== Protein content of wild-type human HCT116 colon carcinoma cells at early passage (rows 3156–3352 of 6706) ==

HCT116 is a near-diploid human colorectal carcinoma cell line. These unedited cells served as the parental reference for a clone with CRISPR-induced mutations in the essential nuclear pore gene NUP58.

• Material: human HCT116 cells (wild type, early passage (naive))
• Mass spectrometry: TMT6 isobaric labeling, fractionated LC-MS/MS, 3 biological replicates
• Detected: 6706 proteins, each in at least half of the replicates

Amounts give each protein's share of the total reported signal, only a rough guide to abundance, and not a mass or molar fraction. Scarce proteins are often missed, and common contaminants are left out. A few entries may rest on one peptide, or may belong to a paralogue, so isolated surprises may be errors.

CCR4-NOT transcription complex subunit 2 (CNOT2) [F8VV52]: 73 ppm; Protein misato homolog 1 (MSTO1) [Q9BUK6]: 73 ppm; Protein MMS22-like (MMS22L) [E2QRD4]: 73 ppm; Death domain-associated protein 6 (DAXX) [Q9UER7]: 73 ppm; Coronin (CORO7) [A0A0A6YYL4]: 73 ppm; 2-hydroxyacylsphingosine 1-beta-galactosyltransferase (UGT8) [Q16880]: 73 ppm; Required for meiotic nuclear division protein 1 homolog (RMND1) [A0A087WXU0]: 72 ppm; Sodium-coupled neutral amino acid transporter 1 (SLC38A1) [F8VX04]: 72 ppm; Mitochondrial dicarboxylate carrier (B4DLN1): 72 ppm, found in 2 of 3; SHC-transforming protein 1 (SHC1) [P29353]: 72 ppm; N-acetylgalactosaminyltransferase 7 (GALNT7) [Q86SF2]: 72 ppm; Rho guanine nucleotide exchange factor 18 (ARHGEF18) [Q6ZSZ5]: 72 ppm; 5-oxoprolinase (OPLAH) [O14841]: 72 ppm; Ras-related protein Rab-12 (RAB12) [Q6IQ22]: 72 ppm, found in 2 of 3; Golgi phosphoprotein 3 (GOLPH3) [Q9H4A6]: 72 ppm; Membrane cofactor protein (CD46) [P15529]: 72 ppm.
Ubiquitin-associated domain-containing protein 2 (UBAC2) [Q8NBM4]: 72 ppm; Probable glutathione peroxidase 8 (GPX8) [Q8TED1]: 72 ppm; Serine/threonine-protein kinase Chk1 (CHEK1) [J3KN87]: 72 ppm; Galactose mutarotase (GALM) [Q96C23]: 72 ppm; Large ribosomal subunit protein mL64 (GADD45GIP1) [Q8TAE8]: 72 ppm; Small ribosomal subunit protein uS10m (MRPS10) [P82664]: 72 ppm; Cytosolic iron-sulfur assembly component 3 (CIAO3) [Q9H6Q4]: 72 ppm; Centrosomal protein of 85 kDa (CEP85) [Q6P2H3]: 72 ppm; Transcription factor 7-like 2 (TCF7L2) [Q9NQB0]: 72 ppm; Iron-responsive element-binding protein 2 (IREB2) [P48200]: 72 ppm; FLYWCH family member 2 (FLYWCH2) [I3L1Y9]: 72 ppm; Centrosomal protein of 170 kDa protein B (CEP170B) [J3KQR7]: 71 ppm; CCR4-NOT transcription complex subunit 7 (CNOT7) [Q9UIV1]: 71 ppm; Chondroitin sulfate proteoglycan 4 (CSPG4) [Q6UVK1]: 71 ppm; GMP reductase (GMPR2) [A0A087WWM4]: 71 ppm; Coiled-coil domain-containing protein 22 (CCDC22) [O60826]: 71 ppm.
Integrator complex subunit 9 (INTS9) [Q9NV88]: 71 ppm; tRNA-splicing endonuclease subunit Sen2 (TSEN2) [Q8NCE0]: 71 ppm; ATP-dependent RNA helicase DDX19A (DDX19A) [Q9NUU7]: 71 ppm; Volume-regulated anion channel subunit LRRC8A (LRRC8A) [Q8IWT6]: 71 ppm; NudC domain-containing protein 2 (NUDCD2) [Q8WVJ2]: 71 ppm; Zinc finger CCHC domain-containing protein 9 (ZCCHC9) [Q8N567]: 71 ppm; ER membrane protein complex subunit 8 (EMC8) [O43402]: 71 ppm; MAP7 domain-containing protein 3 (MAP7D3) [Q8IWC1]: 71 ppm; RalA-binding protein 1 (RALBP1) [Q15311]: 71 ppm; Cytochrome c1, heme protein, mitochondrial (CYC1) [P08574]: 71 ppm; Mannose-1-phosphate guanylyltransferase catalytic subunit beta (GMPPB) [Q9Y5P6]: 71 ppm; E3 ubiquitin-protein ligase NEDD4 (NEDD4) [P46934]: 71 ppm; Phosphatidylinositol 5-phosphate 4-kinase type-2 beta (PIP4K2B) [P78356]: 71 ppm; Origin recognition complex subunit 4 (ORC4) [O43929]: 71 ppm; Kinesin light chain 4 (KLC4) [Q9NSK0]: 71 ppm; AP-2 complex subunit sigma (AP2S1) [M0QYZ2]: 71 ppm.
Vacuolar protein sorting 11 (Yeast), isoform CRA_a (VPS11) [A0A087WXL6]: 71 ppm; MAP kinase-activating death domain protein (MADD) [A0A0A0MRB5]: 71 ppm; Large neutral amino acids transporter small subunit 1 (SLC7A5) [Q01650]: 71 ppm; RB1-inducible coiled-coil protein 1 (RB1CC1) [Q8TDY2]: 71 ppm; Methyl-CpG-binding domain protein 2 (MBD2) [Q9UBB5]: 71 ppm; tRNA endonuclease ANKZF1 (ANKZF1) [Q9H8Y5]: 71 ppm; Tropomyosin 1 (Alpha), isoform CRA_m (TPM1) [H7BYY1]: 71 ppm; Eukaryotic translation initiation factor 3 subunit K (EIF3K) [K7EK53]: 71 ppm; Coatomer subunit zeta-1 (COPZ1) [F8VVA7]: 71 ppm; Splicing factor 3B subunit 4 (SF3B4) [Q15427]: 70 ppm; Protein FAM83B (FAM83B) [Q5T0W9]: 70 ppm; Spliceosome-associated protein CWC15 homolog (CWC15) [Q9P013]: 70 ppm; ATP-binding cassette sub-family C member 2 (ABCC2) [Q92887]: 70 ppm; Plakophilin-4 (PKP4) [A0A0D9SF60]: 70 ppm; DNA topoisomerase 3-beta-1 (TOP3B) [O95985]: 70 ppm; Synaptosomal-associated protein 23 (SNAP23) [O00161]: 70 ppm.
F-box only protein 2 (FBXO2) [Q9UK22]: 70 ppm; HAUS augmin-like complex subunit 6 (HAUS6) [Q7Z4H7]: 70 ppm; Protein C1orf43 (C1orf43) [Q9BWL3]: 70 ppm, found in 2 of 3; Vesicle transport through interaction with t-SNAREs homolog 1A (VTI1A) [Q96AJ9]: 70 ppm; Ragulator complex protein LAMTOR1 (LAMTOR1) [Q6IAA8]: 70 ppm; E3 ubiquitin-protein ligase UHRF2 (UHRF2) [Q96PU4]: 70 ppm; NGFI-A-binding protein 2 (NAB2) [Q15742]: 70 ppm; Survival motor neuron protein (SMN1) [E7EQZ4]: 70 ppm, found in 2 of 3; Ras-related protein R-Ras (RRAS) [P10301]: 70 ppm; RNA polymerase I-specific transcription initiation factor RRN3 (RRN3) [F5H148]: 70 ppm; EH domain-binding protein 1 (EHBP1) [Q8NDI1]: 70 ppm; Centrosomal protein of 97 kDa (CEP97) [E9PG22]: 70 ppm; Small ribosomal subunit protein bS21m (MRPS21) [P82921]: 70 ppm; Mannosyl-oligosaccharide 1,2-alpha-mannosidase IB (MAN1A2) [O60476]: 70 ppm; Cytochrome c oxidase assembly factor 3 homolog, mitochondrial (COA3) [Q9Y2R0]: 70 ppm; Propionyl-CoA carboxylase beta chain, mitochondrial (PCCB) [C9JQS9]: 70 ppm.
Maleylacetoacetate isomerase (GSTZ1) [A0A0A0MR33]: 70 ppm, found in 2 of 3; Intracellular hyaluronan-binding protein 4 (HABP4) [Q5JVS0]: 70 ppm; Ubiquitin-conjugating enzyme E2 variant 2 (UBE2V2) [Q15819]: 70 ppm; MICOS complex subunit MIC13 (MICOS13) [A0A140TA86]: 70 ppm; Ras-related protein R-Ras2 (RRAS2) [P62070]: 70 ppm; Sodium bicarbonate cotransporter 3 (SLC4A7) [Q9Y6M7]: 70 ppm; Sterile alpha motif domain-containing protein 1 (SAMD1) [Q6SPF0]: 70 ppm; Serine/threonine-protein phosphatase 2A 56 kDa regulatory subunit alpha isoform (PPP2R5A) [Q15172]: 70 ppm; HCLS1-binding protein 3 (HS1BP3) [Q53T59]: 69 ppm; Epimerase family protein SDR39U1 (SDR39U1) [Q9NRG7]: 69 ppm; YTH domain-containing family protein 1 (YTHDF1) [Q9BYJ9]: 69 ppm; Disintegrin and metalloproteinase domain-containing protein 17 (ADAM17) [P78536]: 69 ppm; DENN domain-containing protein 4C (DENND4C) [Q5VZ89]: 69 ppm; Ribonuclease P protein subunit p38 (RPP38) [P78345]: 69 ppm; Beclin-1 (BECN1) [Q14457]: 69 ppm; GDP-fucose protein O-fucosyltransferase 1 (POFUT1) [Q9H488]: 69 ppm.
Lysocardiolipin acyltransferase 1 (LCLAT1) [Q6UWP7]: 69 ppm; Growth/differentiation factor 15 (GDF15) [Q99988]: 69 ppm; HMG box transcription factor BBX (BBX) [Q8WY36]: 69 ppm; Protein MEMO1 (MEMO1) [Q9Y316]: 69 ppm; Squalene monooxygenase (SQLE) [E7EVQ6]: 69 ppm; Coiled-coil domain-containing protein 58 (CCDC58) [C9JQ41]: 69 ppm; Transforming acidic coiled-coil-containing protein 2 (TACC2) [E7EMZ9]: 69 ppm; Glutamyl-tRNA(Gln) amidotransferase subunit A, mitochondrial (QRSL1) [Q9H0R6]: 69 ppm; EKC/KEOPS complex subunit TP53RK (TP53RK) [Q96S44]: 69 ppm; Armadillo repeat-containing protein 10 (ARMC10) [Q8N2F6]: 69 ppm; CTTNBP2 N-terminal-like protein (CTTNBP2NL) [Q9P2B4]: 68 ppm; Alpha-1,3/1,6-mannosyltransferase ALG2 (ALG2) [Q9H553]: 68 ppm; Craniofacial development protein 1 (CFDP1) [Q9UEE9]: 68 ppm; Wolframin (WFS1) [O76024]: 68 ppm; Very-long-chain (3R)-3-hydroxyacyl-CoA dehydratase 2 (HACD2) [Q6Y1H2]: 68 ppm; CCDC43 protein (CCDC43) [Q86WV7]: 68 ppm.
Methylthioribose-1-phosphate isomerase (MRI1) [Q9BV20]: 68 ppm; ADP-ribosylation factor GTPase-activating protein 3 (ARFGAP3) [Q9NP61]: 68 ppm; Selenide, water dikinase 1 (SEPHS1) [P49903]: 68 ppm; Small kinetochore-associated protein (KNSTRN) [Q9Y448]: 68 ppm; Peptidyl-prolyl cis-trans isomerase FKBP1A (FKBP1A) [P62942]: 68 ppm; Dual specificity protein phosphatase 3 (DUSP3) [P51452]: 68 ppm; Oxysterol-binding protein-related protein 11 (OSBPL11) [Q9BXB4]: 68 ppm; Ufm1-specific protease 2 (UFSP2) [D6RA67]: 68 ppm; Putative E3 ubiquitin-protein ligase UBR7 (UBR7) [Q8N806]: 68 ppm; M-phase phosphoprotein 6 (MPHOSPH6) [H3BNT4]: 68 ppm; Trafficking protein particle complex subunit 8 (TRAPPC8) [Q9Y2L5]: 68 ppm; Thioredoxin reductase 2, mitochondrial (TXNRD2) [Q9NNW7]: 68 ppm; Coiled-coil domain containing 12, isoform CRA_a (CCDC12) [J3KR35]: 68 ppm; Microtubule-associated protein RP/EB family member 3 (MAPRE3) [Q9UPY8]: 68 ppm; Mitogen-activated protein kinase kinase kinase kinase (MAP4K2) [A0A0A6YYA7]: 68 ppm; Histone lysine demethylase PHF8 (PHF8) [H0Y3N9]: 68 ppm.
F-box only protein 11 (FBXO11) [Q86XK2]: 68 ppm; Immunoglobulin-binding protein 1 (IGBP1) [P78318]: 68 ppm; Histone H2A type 1-C (H2AC6) [Q93077]: 68 ppm, found in 2 of 3; Nucleoporin NDC1 (NDC1) [Q9BTX1]: 68 ppm; Protein TMED8 (TMED8) [Q6PL24]: 68 ppm; Armadillo repeat containing 8, isoform CRA_g (ARMC8) [B7Z637]: 68 ppm; Inositol-tetrakisphosphate 1-kinase (ITPK1) [Q13572]: 68 ppm; Transcriptional adapter 3 (TADA3) [O75528]: 68 ppm; Dual specificity protein kinase CLK3 (CLK3) [P49761]: 68 ppm; E3 ubiquitin-protein ligase ARIH2 (ARIH2) [O95376]: 67 ppm; Protein salvador homolog 1 (SAV1) [Q9H4B6]: 67 ppm; Poly(ADP-ribose) glycohydrolase (PARG) [Q86W56]: 67 ppm; Peptidyl-glycine alpha-amidating monooxygenase (PAM) [P19021]: 67 ppm; Rab GTPase-activating protein 1 (RABGAP1) [Q9Y3P9]: 67 ppm; UPF0317 protein C14orf159, mitochondrial (C14ORF159) [H0YB09]: 67 ppm, found in 2 of 3; Mitochondrial import inner membrane translocase subunit TIM14 (DNAJC19) [Q96DA6]: 67 ppm.
Protein TANC2 (TANC2) [J3QQY7]: 67 ppm; Protein ecdysoneless homolog (ECD) [O95905]: 67 ppm; NHS-like protein 3 (NHSL3) [Q9P206]: 67 ppm; NAD-dependent protein deacetylase sirtuin-1 (SIRT1) [Q96EB6]: 67 ppm; Beta-glucuronidase (GUSB) [P08236]: 67 ppm; Glycylpeptide N-tetradecanoyltransferase 2 (NMT2) [O60551]: 67 ppm; GrpE protein homolog 2, mitochondrial (GRPEL2) [Q8TAA5]: 67 ppm; LYR motif-containing protein 4 (LYRM4) [Q9HD34]: 67 ppm; FMR1-interacting protein NUFIP1 (NUFIP1) [Q9UHK0]: 67 ppm; N-myc-interactor (NMI) [Q13287]: 67 ppm; 1,25-dihydroxyvitamin D(3) 24-hydroxylase, mitochondrial (CYP24A1) [Q07973]: 67 ppm; Protein FAM83G (FAM83G) [A6ND36]: 67 ppm; Mitochondrial inner membrane m-AAA protease component paraplegin (SPG7) [Q9UQ90]: 67 ppm; Kinesin-like protein KIF13B (KIF13B) [Q9NQT8]: 67 ppm; Endoplasmic reticulum-Golgi intermediate compartment protein 1 (ERGIC1) [Q969X5]: 67 ppm; Serine/threonine-protein phosphatase 6 regulatory subunit 1 (PPP6R1) [Q9UPN7]: 67 ppm.
Caskin-2 (CASKIN2) [Q8WXE0]: 67 ppm; Metaxin-2 (MTX2) [O75431]: 67 ppm; PCNA-associated factor (A0A0U1RQM0): 67 ppm; Claudin domain-containing protein 1 (CLDND1) [A0A0R4J2F2]: 67 ppm; Methyl-CpG-binding protein 2 (MECP2) [A0A087WXF0]: 67 ppm; F-box-like/WD repeat-containing protein TBL1XR1 (TBL1XR1) [A0A0D9SF63]: 67 ppm; Kinesin-like protein KIF18A (KIF18A) [Q8NI77]: 67 ppm; Transmembrane emp24 domain-containing protein 4 (TMED4) [Q7Z7H5]: 67 ppm; Pre-mRNA-splicing factor SYF2 (SYF2) [O95926]: 67 ppm; Striatin-interacting protein 1 (STRIP1) [Q5VSL9]: 66 ppm; Ubiquitin carboxyl-terminal hydrolase 34 (USP34) [Q70CQ2]: 66 ppm; Cyclin-dependent kinase 4 (CDK4) [P11802]: 66 ppm; Zinc finger protein 24 (ZNF24) [P17028]: 66 ppm; Mitochondrial thiamine pyrophosphate carrier (SLC25A19) [Q9HC21]: 66 ppm; GDP-L-fucose synthase (GFUS) [Q13630]: 66 ppm, found in 2 of 3; RANBP2-like and GRIP domain-containing protein 5/6 (RGPD5) [Q99666]: 66 ppm.
E3 SUMO-protein ligase ZNF451 (ZNF451) [E9PH99]: 66 ppm; Pre-mRNA-splicing factor ISY1 homolog (ISY1) [Q9ULR0]: 66 ppm; Splicing factor YJU2 (YJU2) [Q9BW85]: 66 ppm; Hypoxia-inducible factor 1-alpha inhibitor (HIF1AN) [Q9NWT6]: 66 ppm; Electron transfer flavoprotein-ubiquinone oxidoreductase, mitochondrial (ETFDH) [Q16134]: 66 ppm; Eukaryotic translation initiation factor 4E type 2 (EIF4E2) [O60573]: 66 ppm; Vacuolar ATPase assembly integral membrane protein VMA21 (VMA21) [Q3ZAQ7]: 66 ppm; Apoptotic protease-activating factor 1 (APAF1) [C9JLV4]: 66 ppm; Guanine nucleotide-binding protein G(I)/G(S)/G(O) subunit gamma-5 (GNG5) [P63218]: 66 ppm; Small nuclear ribonucleoprotein Sm D1 (SNRPD1) [P62314]: 66 ppm; Zinc finger CCCH-type with G patch domain-containing protein (ZGPAT) [Q8N5A5]: 66 ppm, found in 2 of 3; Acidic fibroblast growth factor intracellular-binding protein (FIBP) [O43427]: 66 ppm; Protein Hook homolog 2 (HOOK2) [Q96ED9]: 66 ppm; HIRA-interacting protein 3 (HIRIP3) [Q9BW71]: 66 ppm; Putative RNA-binding protein Luc7-like 2 (LUC7L2) [Q9Y383]: 66 ppm; Palmitoyltransferase ZDHHC5 (ZDHHC5) [Q9C0B5]: 66 ppm.
Paraoxonase 2, isoform CRA_a (PON2) [A0A0J9YXF2]: 66 ppm; Mitochondrial calcium uniporter regulator 1 (MCUR1) [Q96AQ8]: 66 ppm; Large ribosomal subunit protein uL18m (MRPL18) [Q9H0U6]: 66 ppm; Rhophilin-2 (RHPN2) [Q8IUC4]: 66 ppm; S-phase kinase-associated protein 1 (SKP1) [E5RJR5]: 66 ppm, found in 2 of 3.